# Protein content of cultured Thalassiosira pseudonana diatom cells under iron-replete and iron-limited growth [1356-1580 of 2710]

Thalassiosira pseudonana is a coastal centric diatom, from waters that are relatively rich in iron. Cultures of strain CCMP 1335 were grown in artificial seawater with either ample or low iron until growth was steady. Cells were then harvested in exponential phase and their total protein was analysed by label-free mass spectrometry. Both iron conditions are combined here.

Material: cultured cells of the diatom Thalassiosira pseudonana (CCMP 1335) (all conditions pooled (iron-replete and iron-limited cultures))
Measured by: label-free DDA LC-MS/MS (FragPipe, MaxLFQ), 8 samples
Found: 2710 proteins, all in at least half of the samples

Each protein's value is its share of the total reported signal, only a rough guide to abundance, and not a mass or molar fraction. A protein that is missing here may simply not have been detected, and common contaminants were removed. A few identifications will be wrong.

RRM domain-containing protein (THAOC_03118): 54 ppm, detected in 4 of 8; Uncharacterized protein (THAPSDRAFT_25738): 54 ppm; Uncharacterized protein (THAPS_23621): 54 ppm; Atp-dependent RNA DEAD/DEAH box helicase (THAPSDRAFT_21498): 54 ppm; Uncharacterized protein (THAPSDRAFT_3945): 54 ppm; Uncharacterized protein (THAPSDRAFT_21390): 53 ppm; Ubiquitin conjugating enzyme (THAPSDRAFT_21811): 53 ppm, detected in 6 of 8; 3-phosphoshikimate 1-carboxyvinyltransferase (THAPSDRAFT_270372): 53 ppm; PPIase cyclophilin-type domain-containing protein (THAPSDRAFT_7617): 53 ppm; Uncharacterized protein (ycf89): 53 ppm, detected in 7 of 8; NADH dehydrogenase subunit 7 (nad7): 53 ppm; Uncharacterized protein (THAPSDRAFT_22025): 53 ppm, detected in 7 of 8.
Uncharacterized protein (THAPSDRAFT_5246): 53 ppm; Uncharacterized protein (THAPSDRAFT_5099): 53 ppm; Translation initiation factor sui1-like protein (THAPSDRAFT_261287): 53 ppm, detected in 5 of 8; Uncharacterized protein (THAPSDRAFT_38449): 53 ppm, detected in 5 of 8; 1-deoxy-D-xylulose-5-phosphate synthase (THAPS_270312): 53 ppm; Helicase ATP-binding domain-containing protein (THAPSDRAFT_20627): 53 ppm; Uncharacterized protein (THAPSDRAFT_6330): 53 ppm; Uncharacterized protein (THAPSDRAFT_5576): 52 ppm; Isochorismatase-like domain-containing protein (THAPSDRAFT_4070): 52 ppm; Uncharacterized protein (THAPSDRAFT_21348): 52 ppm; Adenylosuccinate lyase (ADL): 52 ppm; PPIase cyclophilin-type domain-containing protein (THAPSDRAFT_21071): 52 ppm.
Chromatin target of PRMT1 protein C-terminal domain-containing protein (THAPSDRAFT_1981): 52 ppm, detected in 7 of 8; 26S proteasome regulatory subunit Rpn2 26S subunit, non-atpase (RPN2): 52 ppm; Small ribosomal subunit protein uS8c (rps8): 52 ppm, detected in 6 of 8; PDZ domain-containing protein (THAPSDRAFT_25466): 52 ppm, detected in 7 of 8; Uncharacterized protein (THAPSDRAFT_bd1852): 52 ppm, detected in 5 of 8; T-complex protein 1 subunit epsilon (THAPSDRAFT_23102): 52 ppm; Coronin (THAPSDRAFT_8387): 52 ppm, detected in 7 of 8; Peptidyl-prolyl cis-trans isomerase (THAPSDRAFT_1584): 52 ppm; PPIase cyclophilin-type domain-containing protein (THAPSDRAFT_1969): 52 ppm; Amine oxidase domain-containing protein (THAPSDRAFT_25059): 52 ppm; Methyltransferase FkbM domain-containing protein (THAPSDRAFT_bd1748): 52 ppm, detected in 5 of 8; Uncharacterized protein (THAPSDRAFT_22777): 52 ppm.
L domain-like protein (THAPS_41328): 51 ppm; DEK-C domain-containing protein (THAPSDRAFT_21941): 51 ppm; Sulfotransferase domain-containing protein (THAPS_23481): 51 ppm; TRP C-terminal domain-containing protein (THAPSDRAFT_25199): 51 ppm, detected in 7 of 8; Uncharacterized protein (THAPSDRAFT_10558): 51 ppm, detected in 7 of 8; Serine/threonine-protein phosphatase (THAPSDRAFT_40627): 51 ppm, detected in 7 of 8; Uncharacterized protein (THAPSDRAFT_9495): 51 ppm; Lon N-terminal domain-containing protein (THAPSDRAFT_1014): 51 ppm; AB hydrolase-1 domain-containing protein (THAPSDRAFT_9135): 51 ppm; Proteasome subunit beta (PSB4): 51 ppm; HMG box domain-containing protein (THAPS_6683): 51 ppm, detected in 7 of 8; peptide-methionine (S)-S-oxide reductase (THAPS_23492): 51 ppm, detected in 7 of 8.
FAS1 domain-containing protein (THAPSDRAFT_5133): 50 ppm, detected in 6 of 8; LysM domain-containing protein (THAPSDRAFT_23771): 50 ppm; phenylalanine--tRNA ligase (THAPSDRAFT_33046): 50 ppm; Uncharacterized protein (THAPSDRAFT_4803): 50 ppm, detected in 5 of 8; Phytase-like domain-containing protein (THAPSDRAFT_20892): 50 ppm, detected in 6 of 8; Proteasome subunit alpha type (PSA7): 50 ppm; RWD domain-containing protein (THAPSDRAFT_21527): 50 ppm; DNRLRE domain-containing protein (THAPSDRAFT_21085): 50 ppm; LOV domain-containing protein (THAPSDRAFT_37198): 50 ppm, detected in 7 of 8; T-complex protein 1 subunit delta (THAPSDRAFT_24084): 50 ppm; serine--tRNA ligase (THAPSDRAFT_269399): 50 ppm; Uncharacterized protein (THAPSDRAFT_21240): 49 ppm, detected in 7 of 8.
PDZ domain-containing protein (THAPSDRAFT_269395): 49 ppm; Probable methionyl-trna synthetase (MTS): 49 ppm; Uncharacterized protein (THAPSDRAFT_9587): 49 ppm, detected in 7 of 8; cysteine desulfurase (THAPSDRAFT_240): 49 ppm; Uncharacterized protein (THAPSDRAFT_4518): 49 ppm, detected in 7 of 8; Signal peptidase complex subunit 2 (THAPS_23402): 49 ppm, detected in 6 of 8; Ubiquitin carboxyl-terminal hydrolase (THAPSDRAFT_39802): 49 ppm; Uncharacterized protein (THAPSDRAFT_5431): 49 ppm; Uncharacterized protein (THAPSDRAFT_25233): 49 ppm; PS II complex 12 kDa extrinsic protein (THAPSDRAFT_11479): 49 ppm, detected in 6 of 8; RanBD1 domain-containing protein (THAPSDRAFT_20585): 49 ppm; Membrane alanine aminopeptidase (THAPSDRAFT_261756): 49 ppm.
Peptidase S1 domain-containing protein (THAPSDRAFT_262659): 49 ppm, detected in 7 of 8; Uncharacterized protein (THAPSDRAFT_22608): 49 ppm; Uncharacterized protein (THAPSDRAFT_11183): 49 ppm; Uncharacterized protein (THAPSDRAFT_7806): 49 ppm; 26S proteasome regulatory ATPase subunit (RPT1): 48 ppm; SET domain-containing protein (THAPSDRAFT_1820): 48 ppm; Mitochondrial carrier protein (THAPSDRAFT_4387): 48 ppm; Transmembrane 9 superfamily member (THAPSDRAFT_40496): 48 ppm; NADP-dependent oxidoreductase domain-containing protein (THAPSDRAFT_21939): 48 ppm, detected in 7 of 8; DnaJ chaperone (THAPSDRAFT_260991): 48 ppm; HSP90 domain-containing protein (THAPSDRAFT_39149): 48 ppm; Uncharacterized protein (THAPSDRAFT_22648): 48 ppm.
Rubisco LSMT substrate-binding domain-containing protein (THAPSDRAFT_5135): 48 ppm; J domain-containing protein (THAPSDRAFT_11286): 48 ppm; Cyclic nucleotide-binding domain-containing protein (THAPSDRAFT_32704): 48 ppm; SET domain-containing protein (THAPSDRAFT_25721): 48 ppm; H/ACA ribonucleoprotein complex subunit (THAPSDRAFT_22276): 48 ppm, detected in 7 of 8; Rab-like rab-type small G protein (THAPSDRAFT_3582): 47 ppm; Ribonuceoprotein (THAPSDRAFT_261541): 47 ppm; Uncharacterized protein (THAPSDRAFT_4569): 47 ppm; leucine--tRNA ligase (ITS3): 47 ppm; Fe2OG dioxygenase domain-containing protein (THAPSDRAFT_2611): 47 ppm; Aminotransferase class V domain-containing protein (THAPSDRAFT_22208): 47 ppm, detected in 7 of 8; FAD-binding FR-type domain-containing protein (THAPSDRAFT_24484): 47 ppm.
Uncharacterized protein (THAPSDRAFT_21455): 46 ppm; Uncharacterized protein (THAPSDRAFT_25708): 46 ppm; Replication protein A subunit (THAPSDRAFT_263415): 46 ppm; Peptidase M11 gametolysin domain-containing protein (THAPSDRAFT_bd1879): 46 ppm; Chromatin assembly factor (THAPSDRAFT_42508): 46 ppm; peptidylprolyl isomerase (THAPSDRAFT_31535): 46 ppm; ENTH domain-containing protein (THAPSDRAFT_24797): 46 ppm; NAD(P)-binding domain-containing protein (THAPSDRAFT_10604): 46 ppm; MARVEL domain-containing protein (THAPSDRAFT_7510): 46 ppm, detected in 7 of 8; SCP domain-containing protein (THAPS_23416): 46 ppm; Ribonucleoside-diphosphate reductase (RIR1_1): 46 ppm, detected in 7 of 8; Mitochondrial carrier protein (THAPSDRAFT_38890): 46 ppm.
HTTM domain-containing protein (ycf90): 46 ppm; ATPase V1 complex subunit H C-terminal domain-containing protein (THAOC_21263): 45 ppm, detected in 4 of 8; Uncharacterized protein (THAPSDRAFT_22349): 45 ppm, detected in 7 of 8; SAP domain-containing protein (THAPSDRAFT_8015): 45 ppm; Sulfotransferase domain-containing protein (THAPSDRAFT_21613): 45 ppm, detected in 6 of 8; biotin synthase (THAPSDRAFT_34585): 45 ppm, detected in 7 of 8; Uncharacterized protein (THAPSDRAFT_1611): 45 ppm; Glutathione reductase, gro-2 (GR): 45 ppm; Uncharacterized protein (THAPSDRAFT_10353): 45 ppm; Uncharacterized protein (THAPSDRAFT_21837): 45 ppm; Uncharacterized protein (THAPSDRAFT_4167): 45 ppm; Myb-like domain-containing protein (THAPSDRAFT_1995): 45 ppm.
Vta1/callose synthase N-terminal domain-containing protein (THAPSDRAFT_24658): 45 ppm; Aspartate aminotransferase (THAPSDRAFT_12030): 45 ppm; Pyruvate kinase (THAPSDRAFT_31810): 45 ppm, detected in 7 of 8; Uncharacterized protein (THAPSDRAFT_11412): 45 ppm, detected in 7 of 8; SET domain-containing protein (THAPSDRAFT_25453): 45 ppm; DNA-directed RNA polymerase subunit alpha (rpoA): 45 ppm, detected in 7 of 8; RK28, ribosomal protein 28, 50S large ribosomal subunit, chloroplast (RK28): 45 ppm, detected in 4 of 8; E2F/DP family winged-helix DNA-binding domain-containing protein (THAPSDRAFT_3973): 45 ppm, detected in 7 of 8; Glycoside hydrolase family 19 catalytic domain-containing protein (THAPSDRAFT_24204): 45 ppm; CAAX prenyl protease (THAPSDRAFT_36310): 45 ppm; Uncharacterized protein (THAPSDRAFT_24584): 44 ppm; CCT-theta (THAPSDRAFT_28682): 44 ppm.
Fatty acid desaturase domain-containing protein (THAPSDRAFT_23798): 44 ppm, detected in 7 of 8; Thioredoxin domain-containing protein (THAPSDRAFT_22710): 44 ppm; Mediator of RNA polymerase II transcription subunit 21 (THAPSDRAFT_7370): 44 ppm, detected in 7 of 8; Trigger factor ribosome-binding bacterial domain-containing protein (THAPSDRAFT_9720): 44 ppm, detected in 7 of 8; HTH CENPB-type domain-containing protein (THAPSDRAFT_25017): 44 ppm; Amidophosphoribosyltransferase (THAPSDRAFT_39075): 44 ppm; Endonuclease/exonuclease/phosphatase domain-containing protein (THAPSDRAFT_21768): 44 ppm; CMP/dCMP-type deaminase domain-containing protein (THAPSDRAFT_24042): 44 ppm, detected in 7 of 8; Importin beta-1 subunit-like protein (THAPSDRAFT_12810): 44 ppm, detected in 7 of 8; 1,3-beta-glucan synthase (THAPSDRAFT_12695): 44 ppm; AP2/ERF domain-containing protein (THAPSDRAFT_10071): 44 ppm, detected in 7 of 8; Autophagy-related protein 3 (THAOC_16735): 44 ppm, detected in 4 of 8.
UDP-sugar pyrophosphorylase (THAPSDRAFT_13482): 43 ppm, detected in 7 of 8; Uncharacterized protein (THAPSDRAFT_2344): 43 ppm; DIX domain-containing protein (THAPSDRAFT_1806): 43 ppm, detected in 6 of 8; CN hydrolase domain-containing protein (THAPSDRAFT_25011): 43 ppm; E1 ubiquitin-activating enzyme (UBA1): 43 ppm; Peptidase M1 leukotriene A4 hydrolase/aminopeptidase C-terminal domain-containing protein (LTA4): 43 ppm; Vacuolar protein 14 C-terminal Fig4-binding domain-containing protein (THAPSDRAFT_21114): 43 ppm, detected in 7 of 8; Eukaryotic translation initiation factor 3 subunit D (THAPSDRAFT_bd96): 43 ppm; Peptidase A1 domain-containing protein (THAPSDRAFT_22305): 43 ppm, detected in 7 of 8; Uncharacterized protein (THAPSDRAFT_bd1884): 43 ppm; Uncharacterized protein (THAPS_23511): 43 ppm, detected in 7 of 8; Nucleotide exchange factor SIL1 (THAPSDRAFT_25599): 43 ppm.
Uncharacterized protein (THAPSDRAFT_4065): 43 ppm, detected in 6 of 8; Protein kinase domain-containing protein (THAPSDRAFT_24596): 43 ppm, detected in 4 of 8; T-complex protein 1 subunit alpha (THAPSDRAFT_37410): 43 ppm; 26S proteasome regulatory subunit 3 (RPN3): 43 ppm; transketolase (TKT1): 42 ppm; Uncharacterized protein (THAPSDRAFT_23939): 42 ppm; SnoaL-like domain-containing protein (THAPSDRAFT_923): 42 ppm; 26S proteasome ATPase regulatory subunit 6 (RPT6): 42 ppm; Nucleotide-diphospho-sugar transferase domain-containing protein (THAPSDRAFT_23116): 42 ppm; Replication factor C 37 KD subunit (rfC_3): 42 ppm, detected in 7 of 8; Thioredoxin domain-containing protein (THAPSDRAFT_5600): 42 ppm; Uncharacterized protein (THAPSDRAFT_25555): 42 ppm.
purine-nucleoside phosphorylase (PNP1): 42 ppm, detected in 5 of 8; T-complex protein 1 zeta subunit (THAPSDRAFT_25279): 42 ppm, detected in 6 of 8; Nifu-like protein (NIFU_2): 42 ppm; Metallo-beta-lactamase domain-containing protein (THAPSDRAFT_36656): 42 ppm; Uncharacterized protein (THAPSDRAFT_25078): 42 ppm; 2-methoxy-6-polyprenyl-1,4-benzoquinol methylase, mitochondrial (THAPSDRAFT_22115): 42 ppm, detected in 7 of 8; Tim44-like protein (THAPSDRAFT_262136): 42 ppm; Small nuclear ribonucleoprotein Sm D1 (THAPSDRAFT_6600): 42 ppm; Uncharacterized protein (THAPS_7060): 42 ppm; CBS domain-containing protein (THAPSDRAFT_5470): 41 ppm; Methionine aminopeptidase (MAP4): 41 ppm, detected in 7 of 8; Aftiphilin clathrin-binding box domain-containing protein (THAPSDRAFT_4556): 41 ppm.
Uncharacterized protein (THAPSDRAFT_23929): 41 ppm, detected in 7 of 8; Uncharacterized protein (THAPSDRAFT_270331): 41 ppm, detected in 7 of 8; LMBR1-like membrane protein (THAPSDRAFT_27986): 41 ppm, detected in 7 of 8; tryptophan--tRNA ligase (THAPSDRAFT_3461): 41 ppm; Protein kinase domain-containing protein (THAPSDRAFT_16303): 41 ppm; Sirohydrochlorin cobaltochelatase (THAPSDRAFT_24431): 41 ppm; Glycoside hydrolase family 5 domain-containing protein (THAPSDRAFT_13556): 41 ppm; Phytanoyl-CoA dioxygenase (THAPSDRAFT_11557): 41 ppm; Fe-S cluster assembly protein SufD (THAPSDRAFT_268364): 41 ppm, detected in 7 of 8; Uncharacterized protein (THAPSDRAFT_22221): 41 ppm, detected in 7 of 8; 3-dehydroquinate synthase domain-containing protein (THAPSDRAFT_270364): 41 ppm; AMP-dependent synthetase/ligase domain-containing protein (THAPSDRAFT_270334): 41 ppm, detected in 7 of 8.
Uncharacterized protein (THAPSDRAFT_22628): 40 ppm, detected in 6 of 8; Steroid 5-alpha reductase C-terminal domain-containing protein (THAPSDRAFT_22994): 40 ppm, detected in 5 of 8; DUF1995 domain-containing protein (THAPSDRAFT_7583): 40 ppm; Prolyl endopeptidase (THAPSDRAFT_7546): 40 ppm; Uncharacterized protein (THAPSDRAFT_22109): 40 ppm, detected in 7 of 8; Acetolactate synthase (THAPSDRAFT_23175): 40 ppm; poly(A)-specific ribonuclease (THAPSDRAFT_20763): 40 ppm, detected in 7 of 8; HSF-type DNA-binding domain-containing protein (HSF10): 40 ppm, detected in 7 of 8; Thioredoxin domain-containing protein (THAPSDRAFT_9459): 40 ppm, detected in 7 of 8; Large ribosomal subunit protein bL19c (rpl19): 40 ppm, detected in 7 of 8; FAD/NAD(P)-binding domain-containing protein (THAPSDRAFT_687): 40 ppm; mannose-6-phosphate isomerase (THAPSDRAFT_9679): 40 ppm.
BSD domain-containing protein (THAPSDRAFT_21708): 39 ppm; ABC transporter protein (THAPSDRAFT_264421): 39 ppm, detected in 7 of 8; Uncharacterized protein (THAPSDRAFT_22522): 39 ppm, detected in 7 of 8; 4-hydroxy-3-methylbut-2-enyl diphosphate reductase (THAPSDRAFT_270376): 39 ppm; DUF2470 domain-containing protein (THAPSDRAFT_21282): 39 ppm; Uncharacterized protein (THAPSDRAFT_24352): 39 ppm; SEA domain-containing protein (THAPSDRAFT_21429): 39 ppm, detected in 6 of 8; Guanylate kinase-like domain-containing protein (THAPS_23507): 39 ppm; D-glutamate cyclase-like C-terminal domain-containing protein (THAPSDRAFT_5083): 39 ppm; TATA element modulatory factor 1 TATA binding domain-containing protein (THAPSDRAFT_6086): 39 ppm, detected in 7 of 8; Uncharacterized protein (THAPSDRAFT_3577): 39 ppm, detected in 6 of 8; Uncharacterized protein (THAPSDRAFT_2717): 39 ppm, detected in 5 of 8.
PDZ domain-containing protein (THAPSDRAFT_25141): 39 ppm; Uncharacterized protein (THAPSDRAFT_5380): 39 ppm; Nucleotide exchange factor Fes1 domain-containing protein (THAPS_23368): 39 ppm; NAD(P)-binding domain-containing protein (THAPSDRAFT_11970): 39 ppm; ABM domain-containing protein (THAPS_38030): 39 ppm, detected in 7 of 8; SEA domain-containing protein (THAPSDRAFT_21653): 39 ppm; glucan endo-1,3-beta-D-glucosidase (THAPSDRAFT_1554): 39 ppm; Pirin (THAPS_6894): 39 ppm; Cell division protein FtsZ (THAPSDRAFT_31759): 39 ppm, detected in 7 of 8.